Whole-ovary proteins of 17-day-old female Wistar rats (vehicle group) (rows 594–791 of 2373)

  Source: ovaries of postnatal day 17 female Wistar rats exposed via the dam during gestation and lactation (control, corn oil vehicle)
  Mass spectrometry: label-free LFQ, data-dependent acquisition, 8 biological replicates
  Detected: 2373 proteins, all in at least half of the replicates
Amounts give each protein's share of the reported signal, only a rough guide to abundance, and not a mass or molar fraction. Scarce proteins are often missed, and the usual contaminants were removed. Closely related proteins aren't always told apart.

  Collagen alpha-2(I) chain (Col1a2) [P02466]	0.026%
  Fatty acid-binding protein, heart (Fabp3) [P07483]	0.026%
  Coatomer subunit gamma-1 (Copg1) [Q4AEF8]	0.026%
  Fascin (Fscn1) [P85845]	0.026%
  Y-box-binding protein 1 (Ybx1) [P62961]	0.026%
  Dynein light chain 2, cytoplasmic (Dynll2) [Q78P75]	0.026%
  RNA helicase (Mov10) [D3ZUC2]	0.026%
  Ubiquitin carboxyl-terminal hydrolase (Usp14) [Q5U2N2]	0.026%
  Collagen alpha-5(VI) chain (Col6a5) [F1LZF4]	0.026%
  Protein S100-A10 (S100a10) [P05943]	0.026%
  Prenylcysteine oxidase 1 (Pcyox1) [Q99ML5]	0.026%
  Carboxypeptidase Q (Cpq) [Q6IRK9]	0.026%
  Abracl [D3ZSL2]	0.025%
  Synaptic vesicle membrane protein VAT-1 homolog (Vat1) [Q3MIE4]	0.025%
  Peroxiredoxin-5, mitochondrial (Prdx5) [Q9R063]	0.025%
  Inosine triphosphate pyrophosphatase (Itpa) [D3ZW55]	0.025%
  Large ribosomal subunit protein eL32 (Rpl32) [P62912]	0.025%
  Apoptosis inhibitor 5 (Api5) [B1WC49]	0.025%
  Calpain small subunit 1 (Capns1) [Q64537]	0.025%
  Beta-2-glycoprotein 1 (Apoh) [P26644]	0.025%
  peptidylprolyl isomerase (Fkbp10) [Q5U2V1]	0.025%
  NADH dehydrogenase [ubiquinone] flavoprotein 1, mitochondrial (Ndufv1) [Q5XIH3]	0.025%
  3-hydroxyisobutyrate dehydrogenase, mitochondrial (Hibadh) [P29266]	0.025%
  Large ribosomal subunit protein eL21 (Rpl21) [P20280]	0.025%
  AP-2 complex subunit mu (Ap2m1) [P84092]	0.025%
  Caprin-1 (Caprin1) [Q5M9G3]	0.025%
  NADH dehydrogenase [ubiquinone] 1 alpha subcomplex subunit 10, mitochondrial (Ndufa10) [Q561S0]	0.025%
  Stalled ribosome sensor GCN1 (Gcn1) [F1LRI5]	0.025%
  Proteasome subunit beta type-6 (Psmb6) [P28073]	0.025%
  Integrin beta-1 (Itgb1) [P49134]	0.025%
  MICOS complex subunit Mic60 (Immt) [Q3KR86]	0.025%
  UV excision repair protein RAD23 homolog B (Rad23b) [Q4KMA2]	0.025%
  D-3-phosphoglycerate dehydrogenase (Phgdh) [O08651]	0.025%
  Eukaryotic translation initiation factor 1 (Eif1) [B0K008]	0.025%
  E3 ubiquitin-protein ligase NEDD4 (Nedd4) [Q62940]	0.025%
  Ig kappa chain C region, B allele (P01835)	0.024%
  Thiosulfate sulfurtransferase (Tst) [P24329]	0.024%
  Retinol-binding protein 1 (Rbp1) [P02696]	0.024%
  Regulator of chromosome condensation 1 (Rcc1) [B1H227]	0.024%
  KH domain-containing, RNA-binding, signal transduction-associated protein 1 (Khdrbs1) [Q91V33]	0.024%
  15-oxoprostaglandin 13-reductase (Ptgr3) [D4A264]	0.024%
  Eukaryotic translation initiation factor 4E (Eif4e) [P63074]	0.024%
  Histone deacetylase 1 (Hdac1) [Q4QQW4]	0.024%
  Psmd3 [Q5U2S7]	0.024%
  Calponin-1 (Cnn1) [Q08290]	0.024%
  Prosaposin (Psap) [P10960]	0.024%
  Heterogeneous nuclear ribonucleoprotein D-like (Hnrnpdl) [Q3SWU3]	0.024%
  2-Hydroxyacid oxidase 2 (Hao2) [Q07523]	0.024%
  Ubiquitin-conjugating enzyme E2 D2 (Ube2d2/Ube2d3) [P62839]	0.024%
  Serine--tRNA ligase, cytoplasmic (Sars1) [Q6P799]	0.024%
  Alanine--tRNA ligase, cytoplasmic (Aars1) [P50475]	0.024%
  Acyl-coenzyme A thioesterase 2, mitochondrial (Acot2) [O55171]	0.023%
  Nipsnap homolog 3A (C. elegans) (Nipsnap3b) [Q5M949]	0.023%
  Aldo-keto reductase family 1 member B7 (Akr1b7) [Q5RJP0]	0.023%
  Platelet-activating factor acetylhydrolase IB subunit alpha1 (Pafah1b3) [O35263]	0.023%
  Small glutamine-rich tetratricopeptide repeat-containing protein alpha (Sgta) [O70593]	0.023%
  Hepatoma-derived growth factor (Hdgf) [Q8VHK7]	0.023%
  Transmembrane protein 14C (Tmem14c) [Q924P2]	0.023%
  General transcription factor II-I (Gtf2i) [Q5U2Y1]	0.023%
  Umps [Q4QQS7]	0.023%
  GMP synthase [glutamine-hydrolyzing] (Gmps) [Q4V7C6]	0.023%
  Steroidogenic acute regulatory protein, mitochondrial (Star) [P97826]	0.023%
  Blvrb [B5DF65]	0.023%
  Glucosidase 2 subunit beta (Prkcsh) [B1WC34]	0.023%
  Deaminated glutathione amidase (Nit1) [Q7TQ94]	0.023%
  Multifunctional protein CAD (Cad) [D4A8A0]	0.023%
  RuvB-like 1 (Ruvbl1) [P60123]	0.023%
  Splicing factor 1 (Sf1) [F1LM37]	0.023%
  CDGSH iron-sulfur domain-containing protein 1 (Cisd1) [B0K020]	0.023%
  Phospholipase B-like 1 (Plbd1) [Q5U2V4]	0.023%
  Versican core protein (Vcan) [Q9ERB4]	0.023%
  Thioredoxin reductase 1, cytoplasmic (Txnrd1) [O89049]	0.023%
  Small nuclear ribonucleoprotein polypeptide B2 (Snrpb2) [B5DEQ4]	0.023%
  Splicing factor U2AF 26 kDa subunit (U2af1l4) [Q7TP17]	0.023%
  Reticulocalbin-3 (Rcn3) [I6L9G5]	0.022%
  Ndufs7 [Q5RJN0]	0.022%
  Arginine--tRNA ligase, cytoplasmic (Rars1) [P40329]	0.022%
  Obg-like ATPase 1 (Ola1) [A0JPJ7]	0.022%
  26S proteasome regulatory subunit 10B (Psmc6) [G3V6W6]	0.022%
  Selenide, water dikinase 1 (Sephs1) [D3ZFY0]	0.022%
  ELAV-like protein 1 (Elavl1) [B5DF91]	0.022%
  F-actin-capping protein subunit alpha-1 (Capza1) [B2GUZ5]	0.022%
  C2 [G3V615]	0.022%
  Actin-related protein 2/3 complex subunit 1A (Arpc1a) [Q99PD4]	0.022%
  Serpinb9 [Q6AYF8]	0.022%
  CUGBP Elav-like family member 1 (Celf1) [Q4QQT3]	0.022%
  Coatomer subunit beta (Copb1) [P23514]	0.022%
  Decorin (Dcn) [Q01129]	0.022%
  Guanidinoacetate N-methyltransferase (Gamt) [P10868]	0.022%
  Ubiquitin-fold modifier-conjugating enzyme 1 (Ufc1) [Q6BBI8]	0.022%
  Histidine--tRNA ligase, cytoplasmic (Hars1) [Q4QQV4]	0.022%
  ES1 protein homolog, mitochondrial (P56571)	0.022%
  Vitamin D-binding protein (Gc) [P04276]	0.022%
  Inosine-5'-monophosphate dehydrogenase 2 (Impdh2) [E9PU28]	0.022%
  G1 to S phase transition 1 (Gspt1) [Q6AYD5]	0.021%
  PDZ and LIM domain protein 1 (Pdlim1) [P52944]	0.021%
  Adrenodoxin, mitochondrial (Fdx1) [P24483]	0.021%
  Tripeptidyl-peptidase 1 (Tpp1) [Q9EQV6]	0.021%
  Myotrophin (Mtpn) [P62775]	0.021%
  Small nuclear ribonucleoprotein-associated protein B (Snrpb/Snrpn) [P17136]	0.021%
  C-type mannose receptor 2 (Mrc2) [Q4TU93]	0.021%
  Leucine-rich repeat-containing protein 59 (Lrrc59) [Q5RJR8]	0.021%
  Eukaryotic translation initiation factor 4H (Eif4h) [Q5XI72]	0.021%
  Eukaryotic translation initiation factor 3 subunit F (Eif3f) [D4AC36]	0.021%
  Dynamin-1-like protein (Dnm1l) [O35303]	0.021%
  Small ribosomal subunit protein eS26 (Rps26) [P62856]	0.021%
  Importin 7 (Ipo7) [D4AE96]	0.021%
  Succinyl-CoA ligase subunit beta (Sucla2) [F1LM47]	0.021%
  26S proteasome non-ATPase regulatory subunit 11 (Psmd11) [F1LMZ8]	0.021%
  26S proteasome regulatory subunit 4 (Psmc1) [P62193]	0.021%
  Activator of 90 kDa heat shock protein ATPase homolog 1 (Ahsa1) [B0BN63]	0.021%
  Exportin-1 (Xpo1) [Q80U96]	0.021%
  26S proteasome non-ATPase regulatory subunit 8 (Psmd8) [F1LMQ3]	0.021%
  Casein kinase II subunit alpha (Csnk2a1) [P19139]	0.021%
  Isochorismatase domain-containing protein 1 (Isoc1) [Q6I7R3]	0.021%
  3-mercaptopyruvate sulfurtransferase (Mpst) [P97532]	0.021%
  Beta-galactosidase (Glb1) [D3ZUM4]	0.021%
  Host cell factor 1 (Hcfc1) [D3ZN95]	0.021%
  Eukaryotic translation initiation factor 3 subunit I (Eif3i) [B0BNA7]	0.02%
  EH domain-containing protein 2 (Ehd2) [Q4V8H8]	0.02%
  Phosphoglucomutase-1 (Pgm1) [P38652]	0.02%
  Ubiquilin-1 (Ubqln1) [Q9JJP9]	0.02%
  Retinoid-inducible serine carboxypeptidase (Scpep1) [Q920A6]	0.02%
  Succinate dehydrogenase [ubiquinone] iron-sulfur subunit, mitochondrial (Sdhb) [P21913]	0.02%
  Inter-alpha-trypsin inhibitor heavy chain 2 (Itih2) [D3ZFH5]	0.02%
  DnaJ homolog subfamily A member 1 (Dnaja1) [P63036]	0.02%
  Splicing factor U2AF subunit (U2af2) [F2Z3T9]	0.02%
  RNA 3'-terminal phosphate cyclase (Rtca) [Q68FS8]	0.02%
  Eukaryotic translation initiation factor 3 subunit E (Eif3e) [Q641X8]	0.02%
  Coatomer subunit delta (Arcn1) [Q66H80]	0.02%
  Phenylalanine--tRNA ligase alpha subunit (Farsa) [Q505J8]	0.02%
  Large ribosomal subunit protein eL28 (Rpl28) [P17702]	0.02%
  Nuclear migration protein nudC (Nudc) [Q63525]	0.02%
  Interleukin enhancer-binding factor 2 (Ilf2) [Q7TP98]	0.02%
  GDP-L-fucose synthase (Gfus) [G3V762]	0.02%
  Peptidyl-prolyl cis-trans isomerase FKBP4 (Fkbp4) [Q9QVC8]	0.02%
  Amino acid transporter heavy chain SLC3A2 (Slc3a2) [Q794F9]	0.02%
  cAMP-dependent protein kinase type I-alpha regulatory subunit (Prkar1a) [P09456]	0.02%
  Unconventional myosin-Ib (Myo1b) [Q05096]	0.02%
  Putative protein-lysine deacylase ABHD14B (Abhd14b) [Q6DGG1]	0.019%
  S-phase kinase-associated protein 1 (Skp1) [Q6PEC4]	0.019%
  Ras-related C3 botulinum toxin substrate 1 (Rac1) [Q6RUV5]	0.019%
  RNA transcription, translation and transport factor protein (Rtraf) [Q6QI16]	0.019%
  Acyl-CoA-binding protein (Dbi) [P11030]	0.019%
  Coatomer subunit epsilon (Cope) [G3V8Q1]	0.019%
  Aminopeptidase (Npepps) [F1M9V7]	0.019%
  Serine-threonine kinase receptor-associated protein (Strap) [Q5XIG8]	0.019%
  Glutathione peroxidase (Gpx7) [D3ZQI1]	0.019%
  Large ribosomal subunit protein eL36 (Rpl36) [P39032]	0.019%
  Actin-related protein 2/3 complex subunit 2 (Arpc2) [P85970]	0.019%
  ATP synthase F(0) complex subunit g, mitochondrial (Atp5mg) [Q6PDU7]	0.019%
  Catenin delta 1 (Ctnnd1) [D3ZZZ9]	0.019%
  Acid ceramidase (Asah1) [Q6P7S1]	0.019%
  Mannosyl-oligosaccharide glucosidase (Mogs) [O88941]	0.019%
  ATP synthase F(0) complex subunit f, mitochondrial (Atp5mf) [D3ZAF6]	0.019%
  Nucleoside diphosphate kinase A (Nme1) [Q05982]	0.019%
  Ig gamma-2B chain C region (Igh-1a) [P20761]	0.019%
  Ribosomal protein L22-like 2 (Rpl22l2) [D3ZSF9]	0.019%
  Small ribosomal subunit protein uS10 (Rps20) [P60868]	0.019%
  Alpha-N-acetylgalactosaminidase (Naga) [Q66H12]	0.019%
  Serine/threonine-protein phosphatase 2A 55 kDa regulatory subunit B alpha isoform (Ppp2r2a) [P36876]	0.019%
  Ndufa4 [B2RZD6]	0.019%
  Spermidine synthase (Srm) [Q99MI5]	0.018%
  Large ribosomal subunit protein uL13 (Rpl13a) [P35427]	0.018%
  Enoyl-CoA hydratase, mitochondrial (Echs1) [P14604]	0.018%
  Mitochondrial import receptor subunit TOM40 homolog (Tomm40) [Q75Q40]	0.018%
  Vesicle-fusing ATPase (Nsf) [Q9QUL6]	0.018%
  Nuclear autoantigenic sperm protein (Nasp) [Q66HD3]	0.018%
  Glutamine--tRNA ligase (Qars1) [Q66H61]	0.018%
  GTP:AMP phosphotransferase AK3, mitochondrial (Ak3) [P29411]	0.018%
  Metalloendopeptidase (Astl) [D3ZX09]	0.018%
  Heat shock protein 105 kDa (Hsph1) [Q66HA8]	0.018%
  D-beta-hydroxybutyrate dehydrogenase, mitochondrial (Bdh1) [P29147]	0.018%
  Proteasome subunit beta type-4 (Psmb4) [P34067]	0.018%
  Catenin alpha-1 (Ctnna1) [Q5U302]	0.018%
  Protein CutA (Cuta) [Q6MGD0]	0.018%
  Collagen type IV alpha 2 chain (Col4a2) [F1M6Q3]	0.018%
  Lambda-crystallin homolog (Cryl1) [Q811X6]	0.018%
  Cold-inducible RNA-binding protein (Cirbp) [P60825]	0.018%
  Inter-alpha-trypsin inhibitor heavy chain 4 (Itih4) [D3ZFC6]	0.018%
  COP9 signalosome complex subunit 1 (Gps1) [P97834]	0.018%
  Aminoacylase-1A (Acy1a/Acy1b) [Q6AYS7]	0.018%
  Eukaryotic translation initiation factor 3 subunit H (Eif3h) [Q6P9U8]	0.018%
  Electron transfer flavoprotein subunit beta (Etfb) [Q68FU3]	0.018%
  NADH dehydrogenase [ubiquinone] iron-sulfur protein 3, mitochondrial (Ndufs3) [D3ZG43]	0.017%
  Fatty acid-binding protein, adipocyte (Fabp4) [P70623]	0.017%
  Carbonic anhydrase 2 (Ca2) [P27139]	0.017%
  High mobility group protein B2 (Hmgb2) [P52925]	0.017%
  Poly [ADP-ribose] polymerase 1 (Parp1) [P27008]	0.017%
  Uroporphyrinogen decarboxylase (Urod) [P32362]	0.017%
  ATP synthase F(0) complex subunit e, mitochondrial (Atp5me) [P29419]	0.017%
  Scaffold protein ILK (Ilk) [Q99J82]	0.017%
  TLE family member 6, subcortical maternal complex member (Tle6) [F1LXS4]	0.017%
  Tubulin alpha-1C chain (Tuba1c) [Q6AYZ1]	0.017%
  Eukaryotic translation initiation factor 3 subunit G (Eif3g) [Q5RK09]	0.017%
  Heterogeneous nuclear ribonucleoprotein Q (Hnrnpr) [Q566E4]	0.017%
  Proteasome subunit alpha type-3 (Psma3) [P18422]	0.017%
  Ferritin heavy chain (Fth1) [P19132]	0.017%